**cAMP-dependent protein kinase type I-alpha regulatory subunit (Prkar1a) in Mus musculus [Q9DBC7] (entries 1 to 239 of 479)**

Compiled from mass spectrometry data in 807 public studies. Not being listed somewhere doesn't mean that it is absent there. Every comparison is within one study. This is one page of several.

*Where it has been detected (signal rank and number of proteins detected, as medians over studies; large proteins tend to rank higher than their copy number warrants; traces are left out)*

MIN6 cells — #120 of 5600 (2 studies, 110 to 130)
peritoneal mast cells — #120 of 4700 (1 study)
liver endothelial cells — #180 of 4100 (1 study)
pancreatic islets — #220 of 5500 (7 studies, 94 to 530)
blood basophils — #220 of 3700 (1 study)
lens fiber cells — #180 of 2300 (1 study)
round spermatids — #300 of 6100 (2 studies, 240 to 370)
pancreatic beta cells — #210 of 2700 (2 studies, 200 to 210)
liver sinusoidal endothelial cells — #350 of 6500 (1 study)
NSC-34 cells — #370 of 6300 (1 study)
Neuro-2a cells — #340 of 5200 (4 studies, 240 to 730)
mast cells — #400 of 6600 (1 study)
testis — #360 of 5200 (9 studies, middle half 340 to 800)
spleen T cells — #290 of 3300 (1 study)
sperm — #370 of 4200 (3 studies, 320 to 490)
thymus — #520 of 7800 (3 studies, 270 to 560)
GT1-7 cells — #360 of 3700 (1 study)
natural killer cells — #420 of 4600 (2 studies, 390 to 450)
sublingual gland — #400 of 3900 (1 study)
Hoxb8-derived macrophages — #480 of 5100 (2 studies, 400 to 570)
cardiac outflow tract — #540 of 6200 (1 study)
diaphragm — #550 of 6100 (1 study)
B16-F10 cells — #620 of 7400 (1 study)
cortical thymic epithelial cells — #390 of 2900 (1 study)
naive CD4+ T cells — #430 of 3500 (4 studies, 260 to 570)
lens — #410 of 3100 (2 studies, 350 to 470)
lung tumor — #580 of 5500 (1 study)
heart left ventricle — #390 of 2500 (8 studies, middle half 370 to 550)
preosteoclasts — #580 of 5600 (1 study)
B cells — #610 of 6000 (3 studies, 490 to 1300)
cultured microglia — #670 of 7000 (1 study)
induced regulatory T cells — #490 of 3800 (1 study)
spleen B cells — #620 of 5900 (2 studies, 590 to 640)
T cells — #580 of 5100 (4 studies, 510 to 910)
left ventricle — #560 of 4700 (6 studies, 440 to 810)
spermatocytes — #690 of 7000 (1 study)
B16 cells — #620 of 5600 (1 study)
activated CD4+ T cells — #560 of 4600 (2 studies, 430 to 700)
tenocytes — #650 of 6200 (1 study)
marginal zone B cells — #580 of 4900 (1 study)
splenic marginal zone B cells — #590 of 4900 (1 study)
γδT17 cells — #650 of 6100 (1 study)
nucleus pulposus — #550 of 4300 (1 study)
CD4+ T cells — #660 of 6100 (9 studies, middle half 500 to 750)
right ventricle — #600 of 4800 (4 studies, 530 to 820)
thalamus — #810 of 8800 (1 study)
immortalized bone marrow-derived macrophages — #580 of 4400 (5 studies, 500 to 1400)
bone marrow pro/pre-B cells — #570 of 4200 (1 study)
blood myeloid cells — #690 of 6000 (1 study)
CD8+ T cells — #730 of 6500 (15 studies, middle half 640 to 1200)
cardiac endothelial cells — #420 of 2100 (1 study)
muscle stem cells — #710 of 5900 (2 studies, 630 to 800)
pancreatic cancer organoids — #670 of 5100 (1 study)
naive CD8+ T cells — #650 of 4700 (2 studies, 540 to 750)
bone marrow-derived macrophages — #560 of 3600 (13 studies, middle half 500 to 720)
right atrium — #700 of 5500 (2 studies, 580 to 830)
thoracic aorta — #850 of 7900 (1 study)
left atrium — #690 of 5300 (2 studies, 660 to 720)
anterior presomitic mesoderm — #840 of 7500 (1 study)
MEF cells — #700 of 5100 (1 study)
rectus femoris muscle — #510 of 2700 (1 study)
heart — #580 of 3400 (35 studies, middle half 520 to 670)
fibroblasts — #790 of 6400 (2 studies, 760 to 830)
cytotoxic T cells — #810 of 6600 (5 studies, 700 to 1100)
spleen — #780 of 6100 (13 studies, middle half 650 to 1000)
somites — #870 of 7500 (1 study)
MH22a cells — #800 of 6300 (1 study)
posterior presomitic mesoderm — #880 of 7400 (1 study)
muscle — #600 of 3500 (3 studies, 520 to 910)
spinal cord neural stem cells — #760 of 5400 (1 study)
macrophages — #780 of 5500 (2 studies, 510 to 1000)
peritoneal macrophages — #870 of 6800 (1 study)
heart infarct border zone — #570 of 2900 (1 study)
aortic root — #520 of 2400 (1 study)
skin fibroblasts — #780 of 5400 (1 study)
lymph node T cells — #890 of 7000 (1 study)
frontal cortex — #800 of 5400 (2 studies, 520 to 1100)
retina — #730 of 4400 (13 studies, middle half 640 to 1100)
J774A.1 cells — #850 of 5900 (1 study)
bEnd.3 cells — #810 of 5300 (2 studies, 770 to 860)
kidney glomerulus — #1000 of 8800 (1 study)
lung fibroblasts — #960 of 7100 (1 study)
activated B cells — #1000 of 7800 (2 studies, 830 to 1200)
head — #870 of 5800 (1 study)
peritoneal exudate cells — #790 of 4700 (1 study)
Pfa1 embryonic fibroblasts — #500 of 1900 (1 study)
neural retina — #910 of 6200 (2 studies, 730 to 1100)
Pfa1 cells — #740 of 4100 (1 study)
oocytes — #620 of 2800 (6 studies, 520 to 1300)
bone marrow-derived dendritic cells (Mus musculus with Murine coronavirus) — #590 of 2600 (1 study)
IMG microglial cells — #1000 of 7700 (2 studies, 910 to 1200)
C2C12 myoblasts — #490 of 1700 (1 study)
pericytes — #840 of 5000 (1 study)
hematopoietic progenitor cells — #970 of 6600 (1 study)
submandibular gland — #750 of 3900 (1 study)
hepatoma cells — #1100 of 8600 (1 study)
RAW264.7 cells — #770 of 3800 (6 studies, 440 to 990)
pancreatic epithelial cells — #910 of 5400 (1 study)
activated splenocytes — #880 of 5000 (1 study)
mixed forebrain culture — #720 of 3300 (1 study)
splenic red pulp macrophages — #1000 of 6400 (1 study)
lung — #900 of 5000 (21 studies, middle half 660 to 1300)
granulosa cells — #720 of 3200 (1 study)
embryonic fibroblasts — #890 of 4800 (26 studies, middle half 740 to 1300)
colon (Mus musculus with Citrobacter rodentium) — #880 of 4700 (1 study)
AML cells — #970 of 5600 (1 study)
MutuDC cells — #1000 of 6400 (1 study)
orthotopic ovarian tumor — #400 of 930 (1 study)
Hepa 1-6 cells — #1000 of 6100 (2 studies, 730 to 1300)
midbrain — #930 of 5100 (1 study)
glomeruli — #1300 of 9700 (1 study)
C2C12 cells — #1000 of 6100 (2 studies, 520 to 1500)
pancreas — #1100 of 7000 (3 studies, 480 to 1400)
stomach — #1200 of 7700 (3 studies, 910 to 1800)
forebrain — #940 of 4700 (2 studies, 780 to 1100)
soleus muscle — #820 of 3500 (8 studies, middle half 560 to 1100)
blood progenitor cells — #1300 of 8300 (1 study)
skeletal muscle — #800 of 3300 (15 studies, middle half 670 to 890)
hippocampal CA pyramidal cell layer — #850 of 3800 (1 study)
calvarial osteoblasts — #970 of 4800 (1 study)
splenic CD4+ T cells — #580 of 1700 (1 study)
C2C12 myotubes — #870 of 3800 (3 studies, 840 to 920)
Th2 cells — #1200 of 7200 (2 studies, 1100 to 1300)
lung neutrophils — #900 of 4000 (2 studies, 560 to 1200)
spermatogonia — #1100 of 5900 (2 studies, 860 to 1300)
prefrontal cortex — #1100 of 5600 (4 studies, 880 to 2000)
blood plasma — #700 of 2400 (1 study)
Th17 cells — #970 of 4600 (2 studies, 920 to 1000)
bone marrow-derived dendritic cells — #770 of 2900 (2 studies, 630 to 910)
flexor digitorum brevis muscle — #590 of 1700 (1 study)
lung adenocarcinoma cells — #1100 of 5500 (1 study)
corpus callosum — #1000 of 5100 (2 studies, 980 to 1100)
dorsal root ganglion macrophages — #620 of 1900 (1 study)
microglia — #1100 of 5600 (10 studies, middle half 710 to 1300)
small cell lung cancer cells — #1100 of 5700 (1 study)
brain endothelial cells — #880 of 3700 (6 studies, 450 to 1400)
T-cell blasts — #940 of 4100 (1 study)
lung tumor-derived cells — #620 of 1800 (1 study)
cerebral cortex — #1000 of 4800 (14 studies, middle half 980 to 1200)
LM3 cells — #1100 of 5800 (1 study)
olfactory bulb — #880 of 3600 (3 studies, 880 to 890)
3T3-L1 adipocytes — #800 of 3000 (1 study)
paw skin — #1200 of 6900 (2 studies, 910 to 1600)
spinal cord macrophages — #1400 of 8400 (1 study)
lineage-negative bone marrow cells — #940 of 4000 (1 study)
pancreatic cancer cells — #1200 of 7100 (1 study)
forepaw — #880 of 3500 (1 study)
retinal progenitor cells — #1000 of 4700 (1 study)
alveolar type 2 cells — #910 of 3700 (1 study)
immortalized macrophages — #880 of 3400 (2 studies, 770 to 1000)
hepatocellular carcinoma tumor — #500 of 1100 (1 study)
gastrocnemius muscle — #840 of 3100 (6 studies, 680 to 1000)
brainstem — #1100 of 5000 (2 studies)
intestine — #1300 of 7600 (3 studies, 1000 to 2200)
dorsal root ganglion — #1400 of 7900 (3 studies, 1000 to 1600)
cancer-associated fibroblasts — #1100 of 5500 (1 study)
NCU10K cells — #920 of 3600 (1 study)
bone marrow-derived macrophages (Mus musculus with Mycobacterium avium) — #710 of 2100 (1 study)
LLC cells — #1100 of 5500 (1 study)
extensor digitorum longus muscle — #900 of 3400 (2 studies, 630 to 1200)
NIH-3T3 cells — #1100 of 4900 (7 studies, 740 to 1800)
Y1 cells — #910 of 3400 (1 study)
pre-B cells — #860 of 3000 (2 studies, 720 to 1000)
primary myoblasts — #1100 of 5000 (2 studies, 750 to 1500)
glomerular endothelial cells — #1000 of 4000 (1 study)
nucleus accumbens — #920 of 3400 (2 studies, 820 to 1000)
dentate gyrus granule cell layer — #970 of 3700 (1 study)
brain — #1100 of 4400 (46 studies, middle half 890 to 1300)
hypothalamus — #990 of 3900 (9 studies, middle half 910 to 1400)
MPC3 cells — #800 of 2500 (1 study)
bone marrow inflammatory monocytes — #1300 of 6700 (1 study)
embryo — #1200 of 5400 (2 studies, 1000 to 1400)
germinal vesicle oocytes — #990 of 3800 (2 studies, 900 to 1100)
iKras PDAC cells — #1200 of 5100 (1 study)
striatum — #1200 of 5100 (9 studies, middle half 1100 to 1200)
dentate gyrus — #1000 of 3800 (2 studies, 990 to 1000)
synovial fluid cells — #920 of 3100 (1 study)
gonadal white adipocytes — #1400 of 7600 (1 study)
pulmonary artery smooth muscle cells — #780 of 2200 (1 study)
ovary — #1400 of 6900 (2 studies, 1100 to 1600)
cerebellum — #990 of 3600 (11 studies, middle half 870 to 1200)
cochlea — #590 of 1300 (1 study)
hippocampus — #1100 of 4200 (43 studies, middle half 900 to 1300)
Hoxb8-FL cells — #850 of 2600 (1 study)
back skin — #1000 of 3600 (1 study)
neuroblastoma tumor — #1500 of 8200 (2 studies, 1000 to 2000)
ventral tegmental area — #960 of 3200 (1 study)
E0771 cells — #1300 of 6000 (1 study)
intestinal crypt (Paneth cell-enriched) — #540 of 1000 (1 study)
forebrain excitatory neurons — #1200 of 4700 (1 study)
inhibitory forebrain neurons — #1000 of 3800 (1 study)
cardiomyocytes — #720 of 1800 (3 studies, 510 to 770)
embryo head — #1500 of 7400 (1 study)
cultured hippocampal neurons — #1100 of 4400 (1 study)
CLU177 cells — #1100 of 4100 (1 study)
type II pneumocytes — #690 of 1600 (1 study)
hematopoietic stem cells — #1200 of 4900 (2 studies, 760 to 1700)
BV-2 cells — #1400 of 6000 (5 studies, 1100 to 1500)
tail tendon — #840 of 2300 (1 study)
sciatic nerve — #1300 of 5500 (6 studies, 730 to 1800)
BMA3.1A7 cells — #1300 of 5500 (1 study)
neural stem cells — #1100 of 4000 (3 studies, 980 to 1200)
Ba/F3 cells — #1200 of 4900 (3 studies, 1200 to 1800)
cecum — #1200 of 4200 (1 study)
osteoclasts — #1100 of 3400 (1 study)
prostate — #1000 of 3100 (2 studies, 970 to 1000)
hippocampal neurons — #1500 of 7300 (2 studies, 650 to 2400)
mesangial cells — #1100 of 3500 (1 study)
epididymal white adipose tissue — #1300 of 4800 (5 studies, 940 to 1600)
podocytes — #1300 of 5500 (2 studies, 1100 to 1600)
intestinal smooth muscle — #570 of 960 (1 study)
lymph node fibroblastic reticular cells — #960 of 2800 (1 study)
mIMCD-3 cells — #1300 of 5100 (2 studies, 1100 to 1500)
astrocytes — #1500 of 6800 (2 studies, 1400 to 1700)
Purkinje cells — #970 of 2600 (1 study)
bone marrow neutrophils — #1200 of 4000 (3 studies, 950 to 1300)
embryonic cerebral cortex — #1500 of 6200 (2 studies, 1300 to 1700)
neocortex — #1400 of 5100 (1 study)
muscle-tendon junction — #1100 of 3400 (1 study)
peripheral nerve — #1100 of 2900 (1 study)
Renca cells — #590 of 920 (1 study)
bone marrow monocytes — #1200 of 4100 (1 study)
large intestine — #1700 of 7300 (1 study)
colon — #1100 of 3300 (12 studies, middle half 1000 to 1200)
triceps brachii muscle — #880 of 2000 (1 study)
spinal cord — #1100 of 3300 (5 studies, 920 to 1600)
heart endothelial cells — #570 of 820 (1 study)
aorta — #1200 of 3600 (5 studies, 890 to 1600)
cortex — #1000 of 2500 (5 studies, 230 to 1900)
KPK cells — #1200 of 3700 (1 study)
cortical astrocytes — #1600 of 6500 (1 study)
quadriceps muscle — #1100 of 3100 (3 studies, 500 to 1300)
medial prefrontal cortex — #1000 of 2400 (1 study)
tibialis anterior muscle — #920 of 2000 (3 studies, 440 to 1100)
visceral adipose tissue — #1700 of 6300 (2 studies, 1600 to 1700)
femur — #1600 of 6200 (1 study)
superior mesenteric artery — #1000 of 2400 (1 study)
monocytic MDSCs — #910 of 1900 (1 study)
leukemia stem cells — #1600 of 6100 (2 studies, 1300 to 2000)